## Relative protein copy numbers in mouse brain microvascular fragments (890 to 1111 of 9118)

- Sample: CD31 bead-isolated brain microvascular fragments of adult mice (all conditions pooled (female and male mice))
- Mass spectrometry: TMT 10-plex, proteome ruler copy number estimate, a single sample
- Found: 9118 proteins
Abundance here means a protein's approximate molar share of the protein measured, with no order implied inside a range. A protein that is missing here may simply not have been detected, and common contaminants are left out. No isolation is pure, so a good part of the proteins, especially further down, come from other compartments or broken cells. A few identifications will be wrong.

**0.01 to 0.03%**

| Gene | Accession | Description | Usual location |
| --- | --- | --- | --- |
| 4931406C07Rik | Q91V76 | Ester hydrolase C11orf54 homolog | nucleus and cytoplasm |
| Abhd12 | Q99LR1 | Lysophosphatidylserine lipase ABHD12 | endoplasmic reticulum and mitochondrion |
| Ace2 | Q8R0I0 | Angiotensin-converting enzyme 2 | secreted and cell membrane |
| Acp1 | ENSMUSP00000073686.6 | acid phosphatase 1, soluble |  |
| Actr1b | Q8R5C5 | Beta-centractin | cytoplasm and cytoskeleton |
| Adam10 | O35598 | Disintegrin and metalloproteinase domain-containing protein 10 | cell membrane and Golgi |
| Adss2 | P46664 | Adenylosuccinate synthetase isozyme 2 | cytoplasm and mitochondrion |
| Agk | Q9ESW4 | Acylglycerol kinase, mitochondrial | mitochondrion |
| Ak1 | Q9R0Y5 | Adenylate kinase isoenzyme 1 | cytoplasm |
| Ap1s2 | ENSMUSP00000033734.8 | adaptor-related protein complex 1, sigma 2 subunit |  |
| Ap2a2 | P17427 | AP-2 complex subunit alpha-2 | cell membrane and membrane |
| Apool | Q78IK4 | MICOS complex subunit Mic27 | mitochondrion |
| Aqp4 | ENSMUSP00000078088.7 | aquaporin 4 |  |
| Arcn1 | Q5XJY5 | Coatomer subunit delta | cytoplasm and Golgi |
| Arf4 | P61750 | ADP-ribosylation factor 4 | Golgi and membrane |
| Arl8a | Q8VEH3 | ADP-ribosylation factor-like protein 8A | late endosome membrane and lysosome |
| Ass1 | P16460 | Argininosuccinate synthase | cytoplasm and cytosol |
| Atp5pf | P97450 | ATP synthase peripheral stalk subunit F6, mitochondrial | mitochondrion |
| Atp6v1h | ENSMUSP00000141797.2 | ATPase, H+ transporting, lysosomal V1 subunit H |  |
| Auh | ENSMUSP00000021913.10 | AU RNA binding protein/enoyl-coenzyme A hydratase |  |
| B2m | P01887 | Beta-2-microglobulin | secreted |
| Blmh | Q8R016 | Bleomycin hydrolase | cytoplasm and cytoplasmic granule |
| Bphl | Q8R164 | Serine hydrolase BPHL | mitochondrion |
| Bub3 | ENSMUSP00000146334.2 | BUB3 mitotic checkpoint protein |  |
| Bzw1 | Q9CQC6 | eIF5-mimic protein 2 |  |
| Cacybp | Q9CXW3 | Calcyclin-binding protein | nucleus and cytoplasm |
| Cald1 | ENSMUSP00000110678.2 | caldesmon 1 |  |
| Calu | ENSMUSP00000087967.8 | calumenin |  |
| Cand1 | Q6ZQ38 | Cullin-associated NEDD8-dissociated protein 1 | cytoplasm and nucleus |
| Capg | ENSMUSP00000063389.7 | capping protein (actin filament), gelsolin-like |  |
| Cd151 | O35566 | CD151 antigen | cell membrane |
| Cd82 | P40237 | CD82 antigen | cell membrane and cytoplasmic vesicle |
| Cd9 | P40240 | CD9 antigen | cell membrane and membrane |
| Cdc42 | P60766 | Cell division control protein 42 homolog | cell membrane and midbody |
| Chp1 | ENSMUSP00000114013.2 | calcineurin-like EF hand protein 1 |  |
| Ckmt1 | P30275 | Creatine kinase U-type, mitochondrial | mitochondrion |
| Clint1 | ENSMUSP00000104884.4 | clathrin interactor 1 |  |
| Cnrip1 | Q5M8N0 | CB1 cannabinoid receptor-interacting protein 1 |  |
| Copb1 | Q9JIF7 | Coatomer subunit beta | cytoplasm and Golgi |
| Cops3 | O88543 | COP9 signalosome complex subunit 3 | cytoplasm and nucleus |
| Cops5 | O35864 | COP9 signalosome complex subunit 5 | cytoplasm and cytosol |
| Cops6 | ENSMUSP00000106576.2 | COP9 signalosome subunit 6 |  |
| Copz1 | P61924 | Coatomer subunit zeta-1 | cytoplasm and Golgi |
| Cryz | P47199 | Quinone oxidoreductase | cytoplasm |
| Cyb5r1 | Q9DB73 | NADH-cytochrome b5 reductase 1 | membrane |
| Cyfip1 | Q7TMB8 | Cytoplasmic FMR1-interacting protein 1 | cytoplasm and perinuclear region |
| Cyp2d22 | ENSMUSP00000023083.8 | cytochrome P450, family 2, subfamily d, polypeptide 22 |  |
| Dag1 | Q62165 | Dystroglycan 1 | secreted and extracellular space |
| Dars1 | Q922B2 | Aspartate--tRNA ligase, cytoplasmic | cytoplasm |
| Dbnl | Q62418 | Drebrin-like protein | cytoplasm and cytoskeleton |
| Dctn2 | Q99KJ8 | Dynactin subunit 2 | cytoplasm and cytoskeleton |
| Dctn3 | Q9Z0Y1 | Dynactin subunit 3 | cytoplasm and cytoskeleton |
| Ddah2 | Q99LD8 | Putative hydrolase DDAH2 | cytoplasm and mitochondrion |
| Dhrs4 | Q99LB2 | Dehydrogenase/reductase SDR family member 4 | peroxisome |
| Dhx15 | O35286 | ATP-dependent RNA helicase DHX15 | nucleus and nucleolus |
| Dnajb4 | Q9D832 | DnaJ homolog subfamily B member 4 | cytoplasm and cell membrane |
| Dnajc3 | Q91YW3 | DnaJ homolog subfamily C member 3 | endoplasmic reticulum |
| Dpm1 | O70152 | Dolichol-phosphate mannosyltransferase subunit 1 | endoplasmic reticulum |
| Dpm3 | Q9D1Q4 | Dolichol-phosphate mannosyltransferase subunit 3 | endoplasmic reticulum |
| Dpysl3 | ENSMUSP00000113711.2 | dihydropyrimidinase-like 3 |  |
| Dtna | ENSMUSP00000111498.3 | dystrobrevin alpha |  |
| Dync1li1 | Q8R1Q8 | Cytoplasmic dynein 1 light intermediate chain 1 | cytoplasm and chromosome |
| Dynll1 | P63168 | Dynein light chain 1, cytoplasmic | cytoplasm and cytoskeleton |
| Ech1 | O35459 | Delta(3,5)-Delta(2,4)-dienoyl-CoA isomerase, mitochondrial | mitochondrion and peroxisome |
| Eef1d | ENSMUSP00000116360.2 | eukaryotic translation elongation factor 1 delta (guanine nucleotide exchange protein) |  |
| Eif2s2 | Q99L45 | Eukaryotic translation initiation factor 2 subunit 2 | cytoplasm and cytosol |
| Eif3h | Q91WK2 | Eukaryotic translation initiation factor 3 subunit H | cytoplasm |
| Eif3j1 | Q3UGC7 | Eukaryotic translation initiation factor 3 subunit J-A | cytoplasm |
| Eif4e | ENSMUSP00000143772.2 | eukaryotic translation initiation factor 4E |  |
| Emc3 | Q99KI3 | ER membrane protein complex subunit 3 | endoplasmic reticulum |
| Endod1 | Q8C522 | Endonuclease domain-containing 1 protein | secreted |
| Eogt | Q8BYW9 | EGF domain-specific O-linked N-acetylglucosamine transferase | endoplasmic reticulum |
| Erp29 | P57759 | Endoplasmic reticulum resident protein 29 | endoplasmic reticulum and melanosome |
| Ethe1 | Q9DCM0 | Persulfide dioxygenase ETHE1, mitochondrial | cytoplasm and nucleus |
| Fam3a | ENSMUSP00000109775.2 | FAM3 metabolism regulating signaling molecule A |  |
| Fdps | Q920E5 | Farnesyl pyrophosphate synthase | cytoplasm |
| Fhl1 | P97447 | Four and a half LIM domains protein 1 | cytoplasm and nucleus |
| Fis1 | ENSMUSP00000106723.2 | fission, mitochondrial 1 |  |
| Fkbp5 | Q64378 | Peptidyl-prolyl cis-trans isomerase FKBP5 | cytoplasm and nucleus |
| Gabarapl2 | P60521 | Gamma-aminobutyric acid receptor-associated protein-like 2 | cytoplasmic vesicle and autophagosome |
| Gap43 | P06837 | Neuromodulin | cell membrane and cell projection |
| Gbe1 | ENSMUSP00000023393.9 | glucan (1,4-alpha-), branching enzyme 1 |  |
| Gbp3 | Q61107 | Guanylate-binding protein 3 | cytoplasm and perinuclear region |
| Get3 | O54984 | ATPase GET3 | cytoplasm and endoplasmic reticulum |
| Gfap | P03995 | Glial fibrillary acidic protein | cytoplasm |
| Ggt1 | Q60928 | Glutathione hydrolase 1 proenzyme | cell membrane |
| Gja1 | P23242 | Gap junction alpha-1 protein | cell membrane and cell junction |
| Glrx3 | Q9CQM9 | Glutaredoxin-3 | cytoplasm and cytosol |
| Gm45837 | ENSMUSP00000081956.9 | predicted gene 45837 |  |
| Gnb1 | P62874 | Guanine nucleotide-binding protein G(I)/G(S)/G(T) subunit beta-1 |  |
| Gng12 | ENSMUSP00000145234.2 | guanine nucleotide binding protein (G protein), gamma 12 |  |
| Gstm5 | P48774 | Glutathione S-transferase Mu 5 | cytoplasm |
| H2az1 | P0C0S6 | Histone H2A.Z | nucleus and chromosome |
| H3-3a | P84244 | Histone H3.3 | nucleus and chromosome |
| Hacd3 | Q8K2C9 | Very-long-chain (3R)-3-hydroxyacyl-CoA dehydratase 3 | endoplasmic reticulum |
| Hip1 | Q8VD75 | Huntingtin-interacting protein 1 | cytoplasm and nucleus |
| Hmgn5 | Q9JL35 | High mobility group nucleosome-binding domain-containing protein 5 | nucleus |
| Hnrnph3 | ENSMUSP00000020263.8 | heterogeneous nuclear ribonucleoprotein H3 |  |
| Hnrnpm | Q9D0E1 | Heterogeneous nuclear ribonucleoprotein M | nucleus |
| Hnrnpul1 | Q8VDM6 | Heterogeneous nuclear ribonucleoprotein U-like protein 1 | nucleus |
| Hpcal1 | P62748 | Hippocalcin-like protein 1 | membrane |
| Hspa2 | P17156 | Heat shock-related 70 kDa protein 2 | cytoplasm and cytoskeleton |
| Icam1 | P13597 | Intercellular adhesion molecule 1 | membrane |
| Idh3g | P70404 | Isocitrate dehydrogenase [NAD] subunit gamma 1, mitochondrial | mitochondrion |
| Ilf2 | Q9CXY6 | Interleukin enhancer-binding factor 2 | nucleus and nucleolus |
| Inpp1 | P49442 | Inositol polyphosphate 1-phosphatase |  |
| Isoc1 | Q91V64 | Isochorismatase domain-containing protein 1 |  |
| Isyna1 | Q9JHU9 | Inositol-3-phosphate synthase 1 | cytoplasm |
| Ivd | Q9JHI5 | Isovaleryl-CoA dehydrogenase, mitochondrial | mitochondrion |
| Jak3 | ENSMUSP00000060073.8 | Janus kinase 3 |  |
| Jam2 | Q9JI59 | Junctional adhesion molecule B | cell membrane and cell junction |
| Jup | Q02257 | Junction plakoglobin | cell junction and adherens junction |
| Kazn | ENSMUSP00000115897.2 | kazrin, periplakin interacting protein |  |
| Klc1 | ENSMUSP00000113171.2 | kinesin light chain 1 |  |
| Lama5 | Q61001 | Laminin subunit alpha-5 | secreted and extracellular space |
| Lamtor1 | Q9CQ22 | Ragulator complex protein LAMTOR1 | lysosome and late endosome membrane |
| Lrrc57 | ENSMUSP00000099554.2 | leucine rich repeat containing 57 |  |
| Mapre2 | Q8R001 | Microtubule-associated protein RP/EB family member 2 | cytoplasm and cytoskeleton |
| Mat2a | Q3THS6 | S-adenosylmethionine synthase isoform type-2 |  |
| Mob2 | Q8VI63 | MOB kinase activator 2 | nucleus and cytoplasm |
| Msi2 | Q920Q6 | RNA-binding protein Musashi homolog 2 | cytoplasm |
| Mthfd1l | Q3V3R1 | Monofunctional C1-tetrahydrofolate synthase, mitochondrial | mitochondrion |
| Mtx1 | ENSMUSP00000073261.6 | metaxin 1 |  |
| Myh10 | Q61879 | Myosin-10 | cell projection and lamellipodium |
| Nap1l4 | Q78ZA7 | Nucleosome assembly protein 1-like 4 | nucleus and cytoplasm |
| Ndufa11 | ENSMUSP00000002452.7 | NADH:ubiquinone oxidoreductase subunit A11 |  |
| Ndufb10 | Q9DCS9 | NADH dehydrogenase [ubiquinone] 1 beta subcomplex subunit 10 | mitochondrion |
| Ndufb11 | O09111 | NADH dehydrogenase [ubiquinone] 1 beta subcomplex subunit 11, mitochondrial | mitochondrion |
| Ndufc2 | Q9CQ54 | NADH dehydrogenase [ubiquinone] 1 subunit C2 | mitochondrion |
| Ndufs5 | ENSMUSP00000123236.2 | NADH:ubiquinone oxidoreductase core subunit S5 |  |
| Niban2 | Q8R1F1 | Protein Niban 2 | cytoplasm and cytosol |
| Ola1 | Q9CZ30 | Obg-like ATPase 1 | cytoplasm and nucleus |
| Pak2 | Q8CIN4 | Serine/threonine-protein kinase PAK 2 | cytoplasm and nucleus |
| Pdcd10 | Q8VE70 | Programmed cell death protein 10 | cytoplasm and Golgi |
| Pdlim7 | Q3TJD7 | PDZ and LIM domain protein 7 | cytoplasm and cytoskeleton |
| Pea15 | Q62048 | Astrocytic phosphoprotein PEA-15 | cytoplasm |
| Pgp | Q8CHP8 | Glycerol-3-phosphate phosphatase |  |
| Plek | Q9JHK5 | Pleckstrin |  |
| Plekhg5 | ENSMUSP00000101287.2 | pleckstrin homology domain containing, family G (with RhoGef domain) member 5 |  |
| Pon2 | Q62086 | Serum paraoxonase/arylesterase 2 | membrane |
| Por | P37040 | NADPH--cytochrome P450 reductase | endoplasmic reticulum |
| Pot1 | Q91WC1 | Protection of telomeres protein 1 | nucleus and chromosome |
| Ppic | P30412 | Peptidyl-prolyl cis-trans isomerase C | cytoplasm |
| Ppih | ENSMUSP00000118407.2 | peptidyl prolyl isomerase H |  |
| Preb | Q9WUQ2 | Guanine nucleotide-exchange factor SEC12 | endoplasmic reticulum and nucleus |
| Prkaca | P05132 | cAMP-dependent protein kinase catalytic subunit alpha | cytoplasm and cell membrane |
| Prkacb | P68181 | cAMP-dependent protein kinase catalytic subunit beta | cytoplasm and cell membrane |
| Prkcb | P68404 | Protein kinase C beta type | cytoplasm and nucleus |
| Prmt1 | Q9JIF0 | Protein arginine N-methyltransferase 1 | nucleus and nucleoplasm |
| Prpf4 | Q9DAW6 | U4/U6 small nuclear ribonucleoprotein Prp4 | nucleus |
| Psmb8 | P28063 | Proteasome subunit beta type-8 | cytoplasm and nucleus |
| Psmb9 | ENSMUSP00000133499.2 | proteasome (prosome, macropain) subunit, beta type 9 (large multifunctional peptidase 2) |  |
| Psmc2 | P46471 | 26S proteasome regulatory subunit 7 | cytoplasm |
| Psmc3 | O88685 | 26S proteasome regulatory subunit 6A | cytoplasm and nucleus |
| Psmd3 | P14685 | 26S proteasome non-ATPase regulatory subunit 3 |  |
| Psmd7 | P26516 | 26S proteasome non-ATPase regulatory subunit 7 |  |
| Ptgis | O35074 | Prostacyclin synthase | endoplasmic reticulum |
| Ptpa | P58389 | Serine/threonine-protein phosphatase 2A activator | cytoplasm and nucleus |
| Purb | O35295 | Transcriptional regulator protein Pur-beta | nucleus |
| Pygm | Q9WUB3 | Glycogen phosphorylase, muscle form |  |
| Rab12 | ENSMUSP00000070134.5 | RAB12, member RAS oncogene family |  |
| Rab13 | Q9DD03 | Ras-related protein Rab-13 | cell membrane and cytoplasmic vesicle membrane |
| Rdh11 | ENSMUSP00000082352.7 | retinol dehydrogenase 11 |  |
| Reep3 | Q99KK1 | Receptor expression-enhancing protein 3 | endoplasmic reticulum |
| Rgs10 | Q9CQE5 | Regulator of G-protein signaling 10 | cytoplasm and cytosol |
| Rnpep | Q8VCT3 | Aminopeptidase B | secreted |
| Rnps1 | Q99M28 | RNA-binding protein with serine-rich domain 1 | nucleus and cytoplasm |
| Rpl30 | P62889 | Large ribosomal subunit protein eL30 | cytoplasm |
| Rpl37a | P61514 | Large ribosomal subunit protein eL43 | cytoplasm |
| Rps6 | P62754 | Small ribosomal subunit protein eS6 | cytoplasm and nucleus |
| Ruvbl2 | Q9WTM5 | RuvB-like 2 | nucleus and nucleoplasm |
| S100a6 | P14069 | Protein S100-A6 | nucleus and cytoplasm |
| S100b | P50114 | Protein S100-B | cytoplasm and nucleus |
| Sacm1l | Q9EP69 | Phosphatidylinositol-3-phosphatase SAC1 | endoplasmic reticulum and Golgi |
| Saraf | ENSMUSP00000033933.7 | store-operated calcium entry-associated regulatory factor |  |
| Sars1 | P26638 | Serine--tRNA ligase, cytoplasmic | cytoplasm and nucleus |
| Scp2 | P32020 | Sterol carrier protein 2 | cytoplasm and peroxisome |
| Sec62 | Q8BU14 | Translocation protein SEC62 | endoplasmic reticulum |
| Selenbp1 | P17563 | Methanethiol oxidase | nucleus and cytoplasm |
| Sh3glb1 | Q9JK48 | Endophilin-B1 | cytoplasm and Golgi |
| Sigmar1 | O55242 | Sigma non-opioid intracellular receptor 1 | nucleus and cytoplasmic vesicle |
| Slc6a11 | P31650 | Sodium- and chloride-dependent GABA transporter 3 | cell membrane |
| Smpd2 | O70572 | Sphingomyelin phosphodiesterase 2 | cell membrane |
| Sncg | Q9Z0F7 | Gamma-synuclein | cytoplasm and perinuclear region |
| Spcs2 | ENSMUSP00000146514.2 | signal peptidase complex subunit 2 homolog (S. cerevisiae) |  |
| Spcs3 | Q6ZWQ7 | Signal peptidase complex subunit 3 | endoplasmic reticulum |
| Srsf10 | ENSMUSP00000099603.3 | serine and arginine-rich splicing factor 10 |  |
| Srsf6 | Q3TWW8 | Serine/arginine-rich splicing factor 6 | nucleus |
| Ssbp1 | ENSMUSP00000110427.3 | single-stranded DNA binding protein 1 |  |
| Ssr4 | Q62186 | Translocon-associated protein subunit delta | endoplasmic reticulum |
| Stat1 | ENSMUSP00000066743.8 | signal transducer and activator of transcription 1 |  |
| Stoml2 | Q99JB2 | Stomatin-like protein 2, mitochondrial | cell membrane and mitochondrion |
| Stt3a | P46978 | Dolichyl-diphosphooligosaccharide--protein glycosyltransferase subunit STT3A | endoplasmic reticulum |
| Taf9 | Q8VI33 | Transcription initiation factor TFIID subunit 9 | nucleus |
| Tapbp | Q9R233 | Tapasin | endoplasmic reticulum |
| Tgfb1i1 | Q62219 | Transforming growth factor beta-1-induced transcript 1 protein | cell junction and focal adhesion |
| Tm9sf3 | ENSMUSP00000025989.10 | transmembrane 9 superfamily member 3 |  |
| Tmed5 | Q9CXE7 | Transmembrane emp24 domain-containing protein 5 | endoplasmic reticulum and Golgi |
| Tmem119 | Q8R138 | Transmembrane protein 119 | cell membrane and cytoplasm |
| Tmem205 | ENSMUSP00000149824.2 | transmembrane protein 205 |  |
| Tmem43 | Q9DBS1 | Transmembrane protein 43 | endoplasmic reticulum and nucleus |
| Tmx2 | Q9D710 | Thioredoxin-related transmembrane protein 2 | endoplasmic reticulum and mitochondrion |
| Tns1 | ENSMUSP00000140254.2 | tensin 1 |  |
| Tomm40 | Q9QYA2 | Mitochondrial import receptor subunit TOM40 homolog | mitochondrion |
| Tomm70 | Q9CZW5 | Mitochondrial import receptor subunit TOM70 | mitochondrion |
| Tpd52l2 | ENSMUSP00000000844.9 | tumor protein D52-like 2 |  |
| Trap1 | Q9CQN1 | Heat shock protein 75 kDa, mitochondrial | mitochondrion |
| Trim28 | Q62318 | Transcription intermediary factor 1-beta | nucleus |
| Trp53i11 | ENSMUSP00000115918.2 | transformation related protein 53 inducible protein 11 |  |
| Tspan5 | ENSMUSP00000113230.2 | tetraspanin 5 |  |
| Txn2 | ENSMUSP00000134682.2 | thioredoxin 2 |  |
| Txndc12 | Q9CQU0 | Thioredoxin domain-containing protein 12 | endoplasmic reticulum |
| Txndc17 | Q9CQM5 | Thioredoxin domain-containing protein 17 | cytoplasm |
| Ube2i | P63280 | SUMO-conjugating enzyme UBC9 | nucleus and cytoplasm |
| Vamp2 | P63044 | Vesicle-associated membrane protein 2 | cytoplasmic vesicle and secretory vesicle |
| Vwa5a | Q99KC8 | von Willebrand factor A domain-containing protein 5A |  |
| Xdh | Q00519 | Xanthine dehydrogenase/oxidase | cytoplasm and peroxisome |
| Xpo1 | ENSMUSP00000020538.7 | exportin 1 |  |
| Yars1 | Q91WQ3 | Tyrosine--tRNA ligase, cytoplasmic | cytoplasm and nucleus |
| Ybx1 | P62960 | Y-box-binding protein 1 | cytoplasm and nucleus |
| Zdhhc3 | Q8R173 | Palmitoyltransferase ZDHHC3 | Golgi |
| Zmpste24 | Q80W54 | CAAX prenyl protease 1 homolog | endoplasmic reticulum and nucleus |